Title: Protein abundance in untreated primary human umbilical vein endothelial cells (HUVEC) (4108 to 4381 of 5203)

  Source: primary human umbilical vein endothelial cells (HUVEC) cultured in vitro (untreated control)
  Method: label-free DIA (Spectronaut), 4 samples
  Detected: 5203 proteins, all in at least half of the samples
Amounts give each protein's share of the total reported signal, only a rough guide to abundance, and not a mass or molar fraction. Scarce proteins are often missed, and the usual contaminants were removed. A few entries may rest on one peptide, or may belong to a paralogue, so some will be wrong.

symbol,share (ppm)
POMK,6.6
ENPP4,6.6
UTP6,6.6
POLR1F,6.6
PALS1,6.6
TUBGCP4,6.6
ATP9B/ATP9A,6.6
DTNBP1,6.6
RPIA,6.6
MRPS18C,6.6
RBBP9,6.6
POLR2L,6.6
ATRX,6.6
ADAM17,6.6
CCNY,6.6
BCAM,6.5
CYP27A1,6.5
DDX31,6.5
SDHD,6.5
MRPS11,6.5
PIH1D1,6.5
LPGAT1,6.5
SRXN1,6.5
STARD9,6.4
ATG9A,6.4
CASP1,6.4
UBE2A,6.4
FAM241A,6.4
FNBP4,6.4
MKRN2,6.4
TSPAN9,6.4
TNFAIP8L1,6.4
DLG5,6.4
GIPC2,6.4
CORO2A,6.4
GLMP,6.4
QRSL1,6.4
SLC4A7,6.4
RSRC2,6.3
SRA1,6.3
MEN1,6.3
HPF1,6.3
DDX49,6.3
DVL2,6.3
RB1,6.3
PARP9,6.3
PLGRKT,6.3
MAN2C1,6.3
POGLUT1,6.3
AP1G2,6.3
QPCTL,6.3
UBE2E1,6.2
POLR1D,6.2
PDPK1,6.2
COPS9,6.2
TMCC1,6.2
SNX8,6.2
ERCC4,6.1
GASK1B,6.1
RAB29,6.1
UBTD1,6.1
NARS2,6.1
BET1,6.1
SLC7A11,6.1
CCDC137,6.1
WIZ,6.1
ARR3,6.1
MTG1,6
FCHO2,6
USE1,6
NDUFB7,6
NGDN,6
CPT2,6
BLOC1S6,6
YIPF3,6
COX15,6
MFAP1,6
ERCC3,6
CLDN11,6
AAR2,6
FADS2,6
TMEM256,5.9
TBC1D10B,5.9
NEU1,5.9
FBXL18,5.9
SCN8A,5.9
ZNF22,5.9
BAK1,5.9
RGL2,5.9
TKFC,5.9
ABHD12,5.9
SCAF11,5.9
PRC1,5.9
RANBP17,5.9
NT5C3A,5.8
SNRNP27,5.8
TBC1D24,5.8
MGP,5.8
JAM3,5.8
KRI1,5.8
PLPP3,5.8
ACSF3,5.8
ANGPTL2,5.8
FAM118B,5.8
TMOD1,5.8
DPF2,5.8
TMED3,5.8
ABRAXAS2,5.8
ERI1,5.8
THOC7,5.7
PIGN,5.7
NFIA,5.7
KSR1,5.7
RNASEH2C,5.7
CIAO1,5.7
NEK1,5.7
TOMM7,5.7
UQCR10,5.7
MTMR9,5.7
CCDC43,5.7
ENDOG,5.7
IRAK1,5.7
BCL2L1,5.7
FCN1/FCN2,5.7
MCC,5.7
SECISBP2,5.6
CHMP7,5.6
LIX1L,5.6
ORC2,5.6
MBD2,5.6
LIMS3/LIMS4,5.6
MYH13,5.6
RASA3,5.6
NFKB2,5.6
TK1,5.6
TRIM23,5.6
BCAP29,5.6
LAMB2,5.6
DHODH,5.6
CAP2,5.6
MAP2K4,5.6
SLC35E1,5.6
MAGED1,5.5
EXTL2,5.5
ATRN,5.5
RAB6C,5.5
SH3PXD2A,5.5
FYN,5.5
COQ9,5.5
QSOX1,5.5
POLE3,5.5
PHLDB2,5.5
ZWILCH,5.5
SLC35F2,5.5
ASB6,5.4
MOB2,5.4
HDAC9,5.4
POLR2G,5.4
PHIP,5.4
PPIF,5.4
NUDT19,5.4
ENDOD1,5.4
NOB1,5.4
CDK13,5.3
PKIG,5.3
SMARCA2,5.3
CANT1,5.3
NISCH,5.3
UTP25,5.3
PRNP,5.3
NCK2,5.3
FAM210B,5.3
HECW2,5.3
CDKN1A,5.2
SNF8,5.2
AK4,5.2
PDE6D,5.2
SLC25A32,5.2
DCAKD,5.2
YY1/ZFP42,5.2
TFB2M,5.2
SHPK,5.2
MYL12A,5.1
MTFP1,5.1
KIF23,5.1
TLK2,5.1
TRIM33,5.1
DUSP12,5.1
MAN1A1,5.1
GTF3C2,5.1
SIN3A,5.1
FILIP1L,5.1
DHRS7B,5.1
PPIL2,5
ARHGAP35,5
DCTN6,5
ESF1,5
GOLGA7,5
TRAPPC4,5
EPN2,5
MAPKAPK2,5
SUOX,5
ICMT,4.9
OCRL,4.9
TIMM29,4.9
FAM171A1,4.9
MLST8,4.9
NBN,4.9
MRFAP1,4.9
AAGAB,4.9
SELENOM,4.9
SLC39A7,4.9
AMDHD2,4.9
NTAN1,4.9
YEATS2,4.9
GRAP,4.9
GTF3C5,4.9
LDAH,4.9
CCNDBP1,4.9
SLC43A3,4.9
TACSTD2,4.8
INTS2,4.8
BACE2,4.8
RELL1,4.8
CCPG1,4.8
MAGI3,4.8
RCOR1,4.8
OR2F2,4.8
MED15,4.8
AGPAT1,4.8
MPV17,4.8
CDC42EP2,4.8
MSTO1,4.8
STX16,4.8
ZCCHC8,4.8
OAS3,4.8
PEDS1,4.7
LTBP1,4.7
LDAF1,4.7
RBM7,4.7
UQCC1,4.7
MPC2,4.7
MET,4.7
CRELD2,4.7
CDH11,4.7
LARP4,4.7
SCLY,4.6
TRUB1,4.6
SLC35F6,4.6
UBR7,4.6
ITCH,4.6
CREG1,4.6
AP1S2,4.6
ANKRD28,4.6
VPS50,4.6
CAMLG,4.6
AAMP,4.6
ATP5MC1/ATP5MC3/ATP5MC2,4.6
PRAMEF12,4.6
MNAT1,4.5
FUT8,4.5
BCKDK,4.5
MID1,4.5
APOBEC3D,4.5
TRIAP1,4.5
DDX19B,4.5
SPRYD7,4.5
GOLPH3L,4.5
DPM3,4.4
CEP290,4.4
UBE2G2,4.4
TAF4,4.4
MMGT1,4.4
ARFIP2,4.4